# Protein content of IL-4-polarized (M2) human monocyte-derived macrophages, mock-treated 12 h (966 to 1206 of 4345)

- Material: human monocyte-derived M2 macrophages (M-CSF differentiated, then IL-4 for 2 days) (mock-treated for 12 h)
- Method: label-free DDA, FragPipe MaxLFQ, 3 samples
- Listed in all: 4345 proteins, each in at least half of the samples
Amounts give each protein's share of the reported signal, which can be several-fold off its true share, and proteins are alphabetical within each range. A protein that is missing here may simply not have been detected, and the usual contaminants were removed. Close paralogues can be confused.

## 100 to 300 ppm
3-ketoacyl-CoA thiolase, peroxisomal (ACAA1) [P09110]; Acyl-coenzyme A thioesterase 9, mitochondrial (ACOT9) [Q9Y305]; Actin-related protein 10 (ACTR10) [Q9NZ32]; Adhesion G protein-coupled receptor E5 (ADGRE5) [P48960]; Adenylate kinase 2, mitochondrial (AK2) [P54819]; Aldo-keto reductase family 1 member B1 (AKR1B1) [P15121]; CD166 antigen (ALCAM) [Q13740]; Aldehyde dehydrogenase family 3 member B1 (ALDH3B1) [P43353]; AP-1 complex subunit mu-1 (AP1M1) [Q9BXS5]; AP-2 complex subunit alpha-2 (AP2A2) [O94973]; AP-3 complex subunit delta-1 (AP3D1) [O14617]; Acylamino-acid-releasing enzyme (APEH) [P13798]; DNA dC->dU-editing enzyme APOBEC-3A (APOBEC3A) [P31941]; Coatomer subunit delta (ARCN1) [P48444]; Rho GTPase-activating protein 25 (ARHGAP25) [P42331]; ADP-ribosylation factor-like protein 1 (ARL1) [P40616]; Beta-arrestin-1 (ARRB1) [P49407]; Plasma membrane calcium-transporting ATPase 4 (ATP2B4) [P23634]; Barrier-to-autointegration factor (BANF1) [O75531]; BH3-interacting domain death agonist (BID) [P55957]; Biliverdin reductase A (BLVRA) [P53004]; Calcyclin-binding protein (CACYBP) [Q9HB71].
Calpain-2 catalytic subunit (CAPN2) [P17655]; Carbonyl reductase [NADPH] 1 (CBR1) [P16152]; Chromobox protein homolog 3 (CBX3) [Q13185]; Programmed cell death 1 ligand 1 (CD274) [Q9NZQ7]; T-lymphocyte activation antigen CD86 (CD86) [P42081]; Protein CDV3 homolog (CDV3) [Q9UKY7]; MICOS complex subunit MIC19 (CHCHD3) [Q9NX63]; Chitinase-3-like protein 1 (CHI3L1) [P36222]; Calcineurin B homologous protein 1 (CHP1) [Q99653]; H(+)/Cl(-) exchange transporter 7 (CLCN7) [P51798]; Ceroid-lipofuscinosis neuronal protein 6 (CLN6) [Q9NWW5]; Calponin-2 (CNN2) [Q99439]; 2',3'-cyclic-nucleotide 3'-phosphodiesterase (CNP) [P09543]; COMM domain-containing protein 2 (COMMD2) [Q86X83]; Coatomer subunit alpha (COPA) [P53621]; Coatomer subunit gamma-1 (COPG1) [Q9Y678]; COP9 signalosome complex subunit 2 (COPS2) [P61201]; Cytochrome c oxidase subunit 7A2, mitochondrial (COX7A2) [P14406]; Carboxypeptidase M (CPM) [P14384]; Complement receptor type 1 (CR1) [P17927]; Quinone oxidoreductase (CRYZ) [Q08257]; Cysteine and glycine-rich protein 1 (CSRP1) [P21291].
Cathepsin K (CTSK) [P43235]; Dynactin subunit 2 (DCTN2) [Q13561]; Probable ATP-dependent RNA helicase DDX17 (DDX17) [Q92841]; ATP-dependent RNA helicase DDX3X (DDX3X) [O00571]; Probable ATP-dependent RNA helicase DDX41 (DDX41) [Q9UJV9]; Dihydrolipoyllysine-residue acetyltransferase component of pyruvate dehydrogenase complex, mitochondrial (DLAT) [P10515]; Dynamin-2 (DNM2) [P50570]; Dedicator of cytokinesis protein 7 (DOCK7) [Q96N67]; Cytoplasmic dynein 1 light intermediate chain 1 (DYNC1LI1) [Q9Y6G9]; Eukaryotic translation initiation factor 1A, X-chromosomal (EIF1AX) [P47813]; Eukaryotic translation initiation factor 2 subunit 1 (EIF2S1) [P05198]; Eukaryotic translation initiation factor 2 subunit 2 (EIF2S2) [P20042]; Eukaryotic translation initiation factor 2 subunit 3 (EIF2S3) [P41091]; Eukaryotic translation initiation factor 3 subunit I (EIF3I) [Q13347]; Eukaryotic translation initiation factor 4E (EIF4E) [P06730]; Eukaryotic translation initiation factor 4 gamma 1 (EIF4G1) [Q04637]; Engulfment and cell motility protein 2 (ELMO2) [Q96JJ3]; ER membrane protein complex subunit 1 (EMC1) [Q8N766]; Emerin (EMD) [P50402]; Endoplasmic reticulum-Golgi intermediate compartment protein 1 (ERGIC1) [Q969X5]; S-formylglutathione hydrolase (ESD) [P10768]; RNA-binding protein EWS (EWSR1) [Q01844].
Exocyst complex component 6 (EXOC6) [Q8TAG9]; Constitutive coactivator of PPAR-gamma-like protein 1 (FAM120A) [Q9NZB2]; F-BAR domain only protein 2 (FCHO2) [Q0JRZ9]; Peptidyl-prolyl cis-trans isomerase FKBP4 (FKBP4) [Q02790]; Peptidyl-prolyl cis-trans isomerase FKBP8 (FKBP8) [Q14318]; Formin-like protein 1 (FMNL1) [O95466]; Gamma-aminobutyric acid receptor-associated protein-like 1 (GABARAPL1) [Q9H0R8]; GTP cyclohydrolase 1 feedback regulatory protein (GCHFR) [P30047]; Gamma-glutamylcyclotransferase (GGCT) [O75223]; Growth hormone-inducible transmembrane protein (GHITM) [Q9H3K2]; Glutamine synthetase (GLUL) [P15104]; Guanine nucleotide-binding protein subunit alpha-13 (GNA13) [Q14344]; Guanine nucleotide-binding protein G(s) subunit alpha isoforms short (GNAS) [P63092]; Guanine nucleotide-binding protein G(I)/G(S)/G(O) subunit gamma-10 (GNG10) [P50151]; Guanine nucleotide-binding protein G(I)/G(S)/G(O) subunit gamma-5 (GNG5) [P63218]; GrpE protein homolog 1, mitochondrial (GRPEL1) [Q9HAV7]; Eukaryotic peptide chain release factor GTP-binding subunit ERF3A (GSPT1) [P15170]; Very-long-chain (3R)-3-hydroxyacyl-CoA dehydratase 3 (HACD3) [Q9P035]; Heme-binding protein 1 (HEBP1) [Q9NRV9]; 3-hydroxyisobutyrate dehydrogenase, mitochondrial (HIBADH) [P31937]; Non-histone chromosomal protein HMG-14 (HMGN1) [P05114]; Non-histone chromosomal protein HMG-17 (HMGN2) [P05204].
Heterogeneous nuclear ribonucleoprotein A/B (HNRNPAB) [Q99729]; Heterogeneous nuclear ribonucleoprotein R (HNRNPR) [O43390]; Heterochromatin protein 1-binding protein 3 (HP1BP3) [Q5SSJ5]; Heparanase (HPSE) [Q9Y251]; Heparan sulfate 2-O-sulfotransferase 1 (HS2ST1) [Q7LGA3]; 3-hydroxyacyl-CoA dehydrogenase type-2 (HSD17B10) [Q99714]; E3 ubiquitin-protein ligase HUWE1 (HUWE1) [Q7Z6Z7]; Intercellular adhesion molecule 1 (ICAM1) [P05362]; Isocitrate dehydrogenase [NAD] subunit alpha, mitochondrial (IDH3A) [P50213]; Immunoglobulin superfamily member 6 (IGSF6) [O95976]; Scaffold protein ILK (ILK) [Q13418]; 2-hydroxyacyl-CoA lyase 2 (ILVBL) [A1L0T0]; Integrin alpha-L (ITGAL) [P20701]; Isovaleryl-CoA dehydrogenase, mitochondrial (IVD) [P26440]; Uncharacterized protein KIAA0930 (KIAA0930) [Q6ICG6]; Kynureninase (KYNU) [Q16719]; Ragulator complex protein LAMTOR2 (LAMTOR2) [Q9Y2Q5]; LIM and senescent cell antigen-like-containing domain protein 1 (LIMS1) [P48059]; Lysosomal cobalamin transport escort protein LMBD1 (LMBRD1) [Q9NUN5]; Lysophosphatidylcholine acyltransferase 2 (LPCAT2) [Q7L5N7]; Leucine-rich repeat flightless-interacting protein 2 (LRRFIP2) [Q9Y608]; Mitogen-activated protein kinase 1 (MAPK1) [P28482].
S-adenosylmethionine synthase isoform type-2 (MAT2A) [P31153]; Membrane-bound acylglycerophosphatidylinositol O-acyltransferase MBOAT7 (MBOAT7) [Q96N66]; Myelin basic protein (MBP) [P02686]; Methylcrotonoyl-CoA carboxylase subunit alpha, mitochondrial (MCCC1) [Q96RQ3]; Transport and Golgi organization protein 1 homolog (MIA3) [Q5JRA6]; Mitochondrial pyruvate carrier 2 (MPC2) [O95563]; Cytochrome c oxidase subunit 3 (MT-CO3) [P00414]; S-methyl-5'-thioadenosine phosphorylase (MTAP) [Q13126]; Myotrophin (MTPN) [P58546]; Nck-associated protein 1-like (NCKAP1L) [P55160]; NADH dehydrogenase [ubiquinone] iron-sulfur protein 3, mitochondrial (NDUFS3) [O75489]; Protein Niban 1 (NIBAN1) [Q9BZQ8]; Protein Niban 2 (NIBAN2) [Q96TA1]; Neurolysin, mitochondrial (NLN) [Q9BYT8]; BOS complex subunit NOMO3 (NOMO3) [P69849]; Puromycin-sensitive aminopeptidase (NPEPPS) [P55786]; GTPase NRas (NRAS) [P01111]; NSFL1 cofactor p47 (NSFL1C) [Q9UNZ2]; Nucleobindin-2 (NUCB2) [P80303]; Ubiquitin thioesterase OTUB1 (OTUB1) [Q96FW1]; P2X purinoceptor 7 (P2RX7) [Q99572]; P2Y purinoceptor 11 (P2RY11) [Q96G91].
Proliferation-associated protein 2G4 (PA2G4) [Q9UQ80]; Pyruvate dehydrogenase E1 component subunit beta, mitochondrial (PDHB) [P11177]; Pyridoxal-dependent decarboxylase domain-containing protein 1 (PDXDC1) [Q6P996]; Peroxisomal membrane protein PEX14 (PEX14) [O75381]; Prefoldin subunit 1 (PFDN1) [O60925]; Phosphopentomutase (PGM2) [Q96G03]; Phosphorylase b kinase regulatory subunit alpha, liver isoform (PHKA2) [P46019]; Urokinase plasminogen activator surface receptor (PLAUR) [Q03405]; Plasminogen receptor (KT) (PLGRKT) [Q9HBL7]; Procollagen-lysine,2-oxoglutarate 5-dioxygenase 1 (PLOD1) [Q02809]; Proteolipid protein 2 (PLP2) [Q04941]; Plexin-B2 (PLXNB2) [O15031]; Serine/threonine-protein phosphatase 2A catalytic subunit alpha isoform (PPP2CA) [P67775]; PML-RARA-regulated adapter molecule 1 (PRAM1) [Q96QH2]; Proteasome subunit beta type-2 (PSMB2) [P49721]; Proteasome subunit beta type-6 (PSMB6) [P28072]; Proteasome subunit beta type-7 (PSMB7) [Q99436]; 26S proteasome non-ATPase regulatory subunit 11 (PSMD11) [O00231]; 26S proteasome non-ATPase regulatory subunit 14 (PSMD14) [O00487]; 26S proteasome non-ATPase regulatory subunit 2 (PSMD2) [Q13200]; 26S proteasome non-ATPase regulatory subunit 3 (PSMD3) [O43242]; Polypyrimidine tract-binding protein 3 (PTBP3) [O95758].
Tyrosine-protein phosphatase non-receptor type 12 (PTPN12) [Q05209]; Receptor-type tyrosine-protein phosphatase epsilon (PTPRE) [P23469]; Pituitary tumor-transforming gene 1 protein-interacting protein (PTTG1IP) [P53801]; Poly(U)-binding-splicing factor PUF60 (PUF60) [Q9UHX1]; Glutamine--tRNA ligase (QARS1) [P47897]; Ras-related protein Rab-21 (RAB21) [Q9UL25]; Ras-related protein Rab-31 (RAB31) [Q13636]; Ras-related protein Rab-35 (RAB35) [Q15286]; Ras-related protein Rab-4A (RAB4A) [P20338]; Ras-related protein Rab-4B (RAB4B) [P61018]; Ras-related protein Rab-9A (RAB9A) [P51151]; E3 SUMO-protein ligase RanBP2 (RANBP2) [P49792]; RNA-binding protein 10 (RBM10) [P98175]; Retinol dehydrogenase 11 (RDH11) [Q8TC12]; ATP-dependent DNA helicase Q1 (RECQL) [P46063]; Regulator of microtubule dynamics protein 3 (RMDN3) [Q96TC7]; Aminopeptidase B (RNPEP) [Q9H4A4]; Replication protein A 70 kDa DNA-binding subunit (RPA1) [P27694]; Large ribosomal subunit protein eL27 (RPL27) [P61353]; RNA transcription, translation and transport factor protein (RTRAF) [Q9Y224]; Phosphatidylinositol-3-phosphatase SAC1 (SACM1L) [Q9NTJ5]; SAP domain-containing ribonucleoprotein (SARNP) [P82979].
Secretory carrier-associated membrane protein 3 (SCAMP3) [O14828]; Protein SCO1 homolog, mitochondrial (SCO1) [O75880]; Sterol carrier protein 2 (SCP2) [P22307]; Splicing regulator SDE2 (SDE2) [Q6IQ49]; Protein transport protein Sec16A (SEC16A) [O15027]; Protein transport protein Sec31A (SEC31A) [O94979]; Translocation protein SEC62 (SEC62) [Q99442]; Septin-11 (SEPTIN11) [Q9NVA2]; Septin-7 (SEPTIN7) [Q16181]; Src kinase-associated phosphoprotein 2 (SKAP2) [O75563]; S-phase kinase-associated protein 1 (SKP1) [P63208]; Electrogenic aspartate/glutamate antiporter SLC25A13, mitochondrial (SLC25A13) [Q9UJS0]; Sodium-independent sulfate anion transporter (SLC26A11) [Q86WA9]; Long-chain fatty acid transport protein 1 (SLC27A1) [Q6PCB7]; Long-chain fatty acid transport protein 3 (SLC27A3) [Q5K4L6]; Synaptosomal-associated protein 23 (SNAP23) [O00161]; U1 small nuclear ribonucleoprotein 70 kDa (SNRNP70) [P08621]; Small nuclear ribonucleoprotein-associated proteins B and B' (SNRPB) [P14678]; Sorting nexin-5 (SNX5) [Q9Y5X3]; Protein spinster homolog 1 (SPNS1) [Q9H2V7]; Spectrin beta chain, non-erythrocytic 1 (SPTBN1) [Q01082]; Signal recognition particle 14 kDa protein (SRP14) [P37108].
Signal recognition particle subunit SRP68 (SRP68) [Q9UHB9]; Signal recognition particle subunit SRP72 (SRP72) [O76094]; Signal recognition particle 9 kDa protein (SRP9) [P49458]; Stromal interaction molecule 1 (STIM1) [Q13586]; Serine/threonine-protein kinase 10 (STK10) [O94804]; Serine-threonine kinase receptor-associated protein (STRAP) [Q9Y3F4]; Syntaxin-4 (STX4) [Q12846]; Inactive C-alpha-formylglycine-generating enzyme 2 (SUMF2) [Q8NBJ7]; Tyrosine-protein kinase SYK (SYK) [P43405]; Nesprin-3 (SYNE3) [Q6ZMZ3]; Antigen peptide transporter 2 (TAP2) [Q03519]; TBC1 domain family member 9B (TBC1D9B) [Q66K14]; Mitochondrial import inner membrane translocase subunit TIM50 (TIMM50) [Q3ZCQ8]; Protein lifeguard 3 (TMBIM1) [Q969X1]; Bax inhibitor 1 (TMBIM6) [P55061]; Calcium load-activated calcium channel (TMCO1) [Q9UM00]; Transmembrane emp24 domain-containing protein 5 (TMED5) [Q9Y3A6]; Putative divalent cation/proton antiporter TMEM165 (TMEM165) [Q9HC07]; Toll-interacting protein (TOLLIP) [Q9H0E2]; DNA topoisomerase 1 (TOP1) [P11387]; Tripeptidyl-peptidase 2 (TPP2) [P29144]; Nucleoprotein TPR (TPR) [P12270].
Translocating chain-associated membrane protein 1 (TRAM1) [Q15629]; Tubulin beta-2A chain (TUBB2A) [Q13885]; Thioredoxin domain-containing protein 17 (TXNDC17) [Q9BRA2]; TYRO protein tyrosine kinase-binding protein (TYROBP) [O43914]; E3 UFM1-protein ligase 1 (UFL1) [O94874]; Protein unc-45 homolog A (UNC45A) [Q9H3U1]; Cytochrome b-c1 complex subunit 9 (UQCR10) [Q9UDW1]; Ubiquitin carboxyl-terminal hydrolase 5 (USP5) [P45974]; Utrophin (UTRN) [P46939]; Protein VAC14 homolog (VAC14) [Q08AM6]; Vesicle-associated membrane protein-associated protein B/C (VAPB) [O95292]; Valine--tRNA ligase (VARS1) [P26640]; Vasodilator-stimulated phosphoprotein (VASP) [P50552]; Vacuolar protein sorting-associated protein 26A (VPS26A) [O75436]; VPS35 endosomal protein-sorting factor-like (VPS35L) [Q7Z3J2]; Vacuolar protein sorting-associated protein 41 homolog (VPS41) [P49754]; Actin-binding protein WASF2 (WASF2) [Q9Y6W5]; WASH complex subunit 2A (WASHC2A) [Q641Q2]; 14-3-3 protein eta (YWHAH) [Q04917]; 14-3-3 protein theta (YWHAQ) [P27348]; Zinc finger CCCH-type antiviral protein 1 (ZC3HAV1) [Q7Z2W4].